# Plasmodium falciparum PF3D7_0812400 – Importin subunit alpha

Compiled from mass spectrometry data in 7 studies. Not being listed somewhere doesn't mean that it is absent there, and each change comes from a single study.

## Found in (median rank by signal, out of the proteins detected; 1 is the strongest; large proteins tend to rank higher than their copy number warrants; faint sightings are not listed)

  cultured cells | rank 160 of 3500 (3 studies, 59 to 450)
  cultured cells (Plasmodium falciparum with Homo sapiens) | rank 170 of 2500 (1 study)
  gametocytes | rank 270 of 4300 (1 study)
  asexual blood stage (Plasmodium falciparum with Homo sapiens) | rank 400 of 5900 (1 study)
  stage V gametocytes | rank 350 of 2300 (1 study)

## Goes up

  GD1 knockout vs wild type, day 5, in Plasmodium falciparum gametocytes in cultured human red blood cells: 1.6x (n=5)

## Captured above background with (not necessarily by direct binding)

  PHD2-GFP pull-down vs control beads, in GFP-trap pull-downs from nuclear extract of mixed-stage asexual Plasmodium falciparum 3D7 parasites: 2.9x (n=4)
  PF3D7_0306100-GFP pull-down vs control beads, in GFP-trap pull-downs from nuclear extract of mixed-stage asexual Plasmodium falciparum 3D7 parasites: 2.4x (n=4)
  PF3D7_1225200-GFP pull-down vs control beads, in GFP-trap pull-downs from nuclear extract of mixed-stage asexual Plasmodium falciparum 3D7 parasites: 2.7x (n=4)